## Anionic metabolite changes after dimethyl-α-ketoglutarate supplementation of Idh3b-knockdown mouse 3T3-L1 adipocytes

3T3-L1 mouse preadipocytes depleted of Idh3b, a subunit of the α-ketoglutarate-producing mitochondrial isocitrate dehydrogenase, were given 8 mM dimethyl-α-ketoglutarate or left untreated, and then differentiated for 7 days with IBMX, dexamethasone and insulin. Dimethyl-α-KG is a membrane-permeable ester that is hydrolysed inside cells to α-KG. The study uses it to test whether restoring α-KG rescues adipogenesis.

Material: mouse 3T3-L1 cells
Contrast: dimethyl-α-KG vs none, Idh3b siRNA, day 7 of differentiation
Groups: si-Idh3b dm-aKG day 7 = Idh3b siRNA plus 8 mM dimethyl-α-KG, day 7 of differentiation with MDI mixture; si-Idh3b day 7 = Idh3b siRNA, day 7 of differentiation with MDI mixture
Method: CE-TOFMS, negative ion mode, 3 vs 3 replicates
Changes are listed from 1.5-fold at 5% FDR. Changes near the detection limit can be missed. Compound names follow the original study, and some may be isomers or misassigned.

Of 95 compounds tested, 30 were higher and 4 lower in “si-Idh3b dm-aKG day 7” than in “si-Idh3b day 7”.

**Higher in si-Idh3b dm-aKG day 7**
Sedoheptulose 7-phosphate: 7×, 3/3 agree; 2-Hydroxyglutaric acid: 4.4×, 3/3 agree; 4-Methyl-2-oxopentanoic acid: 4×, 3/3 agree; IMP: 3.4×, 3/3 agree; 2-Oxoglutaric acid: 3.4×, 3/3 agree; CDP-choline: 3×, 3/3 agree; 3-Hydroxybutyric acid: 3×, 3/3 agree; NADH: 2.9×, 3/3 agree; Succinic acid: 2.8×, 3/3 agree; 2-Oxoisovaleric acid: 2.8×, 3/3 agree; Isocitric acid: 2.7×, 3/3 agree; Malic acid: 2.6×, 3/3 agree; Fumaric acid: 2.6×, 3/3 agree; Citric acid: 2.4×, 3/3 agree; cis-Aconitic acid: 2.3×, 3/3 agree; 5-Oxoproline: 2.1×, 3/3 agree; Fructose 1,6-bisphosphate: 2×, 3/3 agree; Pyruvic acid: 2×, 3/3 agree; 6-Phosphogluconic acid: 2×, 3/3 agree; Citramalic acid: 2×, 3/3 agree; Glucose 6-phosphate: 2×, 3/3 agree; Lactic acid: 1.8×, 3/3 agree; Glycerol 3-phosphate: 1.7×, 3/3 agree.
Uric acid: 1.7×, 3/3 agree; Malonic acid: 1.7×, 3/3 agree; Glutaric acid: 1.6×, 3/3 agree; Adipic acid: 1.6×, 3/3 agree; 2-Phosphoglyceric acid: 1.6×, 3/3 agree; AMP: 1.5×, 3/3 agree; Fructose 6-phosphate: 1.5×, 3/3 agree.

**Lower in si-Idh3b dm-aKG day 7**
N-Acetylneuraminic acid: 2.2×, 3/3 agree; O-Phosphoserine: 2×, 3/3 agree; Pantothenic acid: 1.7×, 3/3 agree.

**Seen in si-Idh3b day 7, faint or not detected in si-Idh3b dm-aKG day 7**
Carbamoylaspartic acid: 3/3 replicates.

2-Oxoglutaric acid rises together with citric, cis-aconitic, isocitric, succinic, fumaric and malic acids, consistent with the supplement feeding the TCA cycle. 2-Hydroxyglutaric acid, which can be formed by reduction of α-KG, also increases. Glycolytic and pentose-phosphate intermediates rise as well, in line with partial recovery of the differentiated metabolic state.